METTL9 Methyltransferase like 9, Canis lupus

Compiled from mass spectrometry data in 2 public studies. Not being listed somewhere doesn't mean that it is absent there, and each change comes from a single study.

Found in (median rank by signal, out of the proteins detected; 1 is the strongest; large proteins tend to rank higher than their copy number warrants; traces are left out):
* endothelial colony-forming cells | rank 480 of 7200 (1 study)

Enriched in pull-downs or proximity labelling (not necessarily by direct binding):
* claudin 11 pull-down vs GFP alone — anti-GFP pull-downs from MDCK-C7 cells expressing tagged human claudins or GFP — 2.2× (n=4)
* claudin 18.1 pull-down vs GFP alone — anti-GFP pull-downs from MDCK-C7 cells expressing tagged human claudins or GFP — 2.6× (n=4)